## LOC100061763 Pregnancy zone protein, Equus caballus [F6REX3]

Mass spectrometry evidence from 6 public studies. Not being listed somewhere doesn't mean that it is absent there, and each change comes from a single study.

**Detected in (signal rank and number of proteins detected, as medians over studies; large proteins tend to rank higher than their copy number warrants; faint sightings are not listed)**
- blood plasma [rank 52 of 130 (1 study)]
- synovial fluid [rank 120 of 420 (2 studies, 88 to 160)]
- deep digital flexor tendon [rank 2000 of 3900 (1 study)]
- left atrium [rank 1900 of 3100 (1 study)]
- right atrium [rank 2100 of 3000 (1 study)]
- common digital extensor tendon [rank 2400 of 3800 (1 study)]
- superficial digital flexor tendon [rank 3000 of 4600 (1 study)]

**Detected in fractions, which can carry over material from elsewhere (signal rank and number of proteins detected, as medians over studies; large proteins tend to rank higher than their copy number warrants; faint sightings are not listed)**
- blood plasma, depleted of abundant proteins [rank 22 of 930 (1 study)]
- synovial fluid, depleted of abundant proteins [rank 72 of 280 (1 study)]